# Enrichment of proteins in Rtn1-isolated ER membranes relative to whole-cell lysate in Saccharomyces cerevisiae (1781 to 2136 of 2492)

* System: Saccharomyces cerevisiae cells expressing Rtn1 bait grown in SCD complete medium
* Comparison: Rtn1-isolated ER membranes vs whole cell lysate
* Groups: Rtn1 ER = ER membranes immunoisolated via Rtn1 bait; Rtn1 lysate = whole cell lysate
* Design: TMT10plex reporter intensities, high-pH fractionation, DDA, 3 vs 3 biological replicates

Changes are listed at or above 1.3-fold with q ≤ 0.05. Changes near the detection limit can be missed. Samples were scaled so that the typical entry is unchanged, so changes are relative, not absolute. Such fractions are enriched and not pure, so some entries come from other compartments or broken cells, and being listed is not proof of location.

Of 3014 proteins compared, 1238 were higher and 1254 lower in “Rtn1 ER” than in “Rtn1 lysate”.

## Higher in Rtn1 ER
symbol	factor
GEA1	2.2x
RPL28	2.2x
SMC2	2.2x
YDR061W	2.2x
PAM18	2.2x
VPS13	2.2x
KKQ8	2.2x
POP1	2.2x
PSK1	2.2x
ATG1	2.2x
ARF2	2.2x
LAA1	2.2x
KRE28	2.2x
TCP1	2.1x
MAD2	2.1x
YFR006W	2.1x
MRPL22	2.1x
VPS52	2.1x
LYS12	2.1x
SWH1	2.1x
RPS31	2.1x
OSH3	2.1x
NBA1	2.1x
PPZ2	2.1x
AAT1	2.1x
MTC2	2.1x
SEC9	2.1x
KCC4	2.1x
CYR1	2.1x
CAF40	2.1x
MSP1	2x
PSK2	2x
PIH1	2x
PRR1	2x
STE5	2x
RDS2	2x
MTC5	2x
NMD2	2x
MEC1	2x
COG6	2x
FRK1	2x
KSS1	2x
SRS2	2x
HRQ1	2x
ROD1	2x
RPO41	2x
URB1	2x
NUG1	2x
VPS9	2x
CCT4	2x
STU2	1.9x
SHE4	1.9x
RIX7	1.9x
YKR078W	1.9x
PTP3	1.9x
KIN4	1.9x
SRP54	1.9x
SUA7	1.9x
ATG26	1.9x
COX4	1.9x
IRC5	1.9x
SPB1	1.9x
MRP4	1.9x
PEX1	1.9x
KIN1	1.9x
PEP5	1.9x
CCT8	1.9x
ECM5	1.9x
SRP101	1.9x
TRS120	1.9x
HIR3	1.9x
FPK1	1.9x
YPK2	1.9x
RPS4A	1.9x
RPS13	1.9x
SSK2	1.9x
ACK1	1.9x
MUK1	1.9x
SDH2	1.9x
YPK1	1.9x
USO1	1.8x
PDC2	1.8x
VID27	1.8x
RIP1	1.8x
RGD1	1.8x
APL5	1.8x
GLE1	1.8x
PAD1	1.8x
CCR4	1.8x
COG8	1.8x
MGM1	1.8x
SNF5	1.8x
YLR278C	1.8x
SMC4	1.8x
PUF2	1.8x
ATG2	1.8x
OM45	1.8x
EXO84	1.8x
FMP46	1.8x
NEW1	1.8x
CDC28	1.8x
PXL1	1.8x
APL1	1.8x
CDC16	1.8x
HOS2	1.8x
PRK1	1.8x
TAF2	1.8x
SEC21	1.8x
PRY2	1.8x
RGA1	1.8x
SNF7	1.8x
VPS3	1.8x
VPS16	1.8x
RTS1	1.7x
ROM2	1.7x
RTT107	1.7x
YML020W	1.7x
COQ1	1.7x
TAH11	1.7x
COG4	1.7x
LRG1	1.7x
RTC4	1.7x
PRP8	1.7x
APL2	1.7x
RGD2	1.7x
STP22	1.7x
JSN1	1.7x
SLY1	1.7x
RPL10	1.7x
FAU1	1.7x
TOF1	1.7x
ORC1	1.7x
RGA2	1.7x
TIM11	1.7x
LTE1	1.7x
SWE1	1.7x
RIM15	1.7x
CBK1	1.7x
YPR089W	1.7x
GUT2	1.7x
CDC45	1.7x
ECM21	1.7x
SAC3	1.7x
KIN2	1.7x
NPR1	1.7x
VPS34	1.7x
MIL1	1.7x
IML1	1.7x
YMR160W	1.7x
VAM7	1.7x
DMA2	1.7x
ADR1	1.7x
BUD22	1.7x
DBP5	1.7x
YBR225W	1.7x
DUN1	1.7x
EKI1	1.6x
SMC5	1.6x
NPA3	1.6x
SEC26	1.6x
SEN1	1.6x
COG5	1.6x
PCL6	1.6x
CCZ1	1.6x
PEX5	1.6x
BEM1	1.6x
ASK10	1.6x
GID7	1.6x
GCD7	1.6x
SWI1	1.6x
SGD1	1.6x
BUL2	1.6x
AIM9	1.6x
URA2	1.6x
FMP41	1.6x
MDJ1	1.6x
SLH1	1.6x
ASG1	1.6x

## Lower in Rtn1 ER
gene	factor
YIR035C	2x
LSM2	2x
PRO3	2x
ATG42	2x
PFK1	2x
LHS1	2x
RPS1A	2x
DCS1	2x
MRPL20	2x
TIF4632	2x
YLR225C	2x
YER134C	2x
RDS3	2x
DEP1	1.9x
RAM2	1.9x
DIP2	1.9x
ESC1	1.9x
BDP1	1.9x
REH1	1.9x
SEC23	1.9x
RPL37A	1.9x
MKS1	1.9x
PRE9	1.9x
CYM1	1.9x
NAB3	1.9x
ATG19	1.9x
VMA2	1.9x
CGI121	1.9x
YKU70	1.9x
MGM101	1.9x
UTP8	1.9x
INP53	1.9x
SSQ1	1.9x
ARG5,6	1.9x
ELP3	1.9x
RPN6	1.9x
PMU1	1.9x
RKM4	1.9x
GND2	1.9x
SFB2	1.9x
RPN10	1.9x
BPL1	1.9x
MRPL8	1.9x
GAL83	1.9x
HCA4	1.9x
RAT1	1.9x
TOA2	1.9x
PRP43	1.9x
MRPL3	1.9x
HSC82	1.9x
MDM20	1.9x
YDJ1	1.9x
ACT1	1.9x
CCP1	1.9x
CPD1	1.9x
YAR1	1.9x
LEU4	1.9x
ICP55	1.9x
RSC3	1.8x
PBA1	1.8x
MRPS5	1.8x
BCP1	1.8x
ATF1	1.8x
ARP8	1.8x
MAP2	1.8x
NGL2	1.8x
PDR17	1.8x
ISY1	1.8x
URA4	1.8x
LSG1	1.8x
CDC11	1.8x
SQS1	1.8x
ABZ1	1.8x
SRB4	1.8x
RPL42A	1.8x
RTG2	1.8x
TUP1	1.8x
HSP78	1.8x
URA7	1.8x
RIX1	1.8x
PRE6	1.8x
CCW14	1.8x
YMR196W	1.8x
RSE1	1.8x
RPL4A	1.8x
MXR1	1.8x
MRN1	1.8x
ARC18	1.8x
PPH3	1.8x
NMA1	1.8x
YNL040W	1.8x
NGR1	1.8x
LEU9	1.8x
NAT1	1.8x
SET2	1.8x
REF2	1.8x
PRE1	1.8x
SFH5	1.8x
IVY1	1.8x
RPL27A	1.8x
TAF4	1.8x
RPN3	1.8x
ROY1	1.8x
MRPS17	1.8x
ABD1	1.8x
GDH2	1.8x
CKB1	1.8x
DFR1	1.7x
EGH1	1.7x
GIR2	1.7x
RSM7	1.7x
MED4	1.7x
MRPL9	1.7x
UBP12	1.7x
HSP82	1.7x
FAP7	1.7x
SUA5	1.7x
PDA1	1.7x
UGA1	1.7x
DUO1	1.7x
EIS1	1.7x
DOA1	1.7x
HSF1	1.7x
RPS28A	1.7x
TRI1	1.7x
EHD3	1.7x
NUP85	1.7x
SWI6	1.7x
FUB1	1.7x
HEM1	1.7x
RFS1	1.7x
YCR087C-A	1.7x
RPO31	1.7x
SOL2	1.7x
SPT5	1.7x
SRP72	1.7x
JNM1	1.7x
PGM1	1.7x
RSM10	1.7x
LEO1	1.7x
UTP15	1.7x
EDE1	1.7x
IMO32	1.7x
NOP10	1.7x
FAS2	1.7x
NIT3	1.7x
HRK1	1.7x
ETT1	1.7x
MRPS9	1.7x
NAP1	1.7x
HEM15	1.7x
PUP1	1.7x
GRX5	1.7x
MIT1	1.7x
NSA2	1.7x
RPL37B	1.7x
SIS1	1.7x
YGR266W	1.7x
MSN5	1.7x
ABF1	1.7x
HOM3	1.7x
DUR1,2	1.7x
YMR099C	1.7x
PAP2	1.7x
SPE2	1.7x
SAM4	1.7x
YDL144C	1.7x
RVB2	1.7x
RPC40	1.7x
BCY1	1.7x
ECM16	1.7x
MIC19	1.6x
VHS2	1.6x
YGK1	1.6x
IES1	1.6x
REI1	1.6x
SYH1	1.6x
YPL225W	1.6x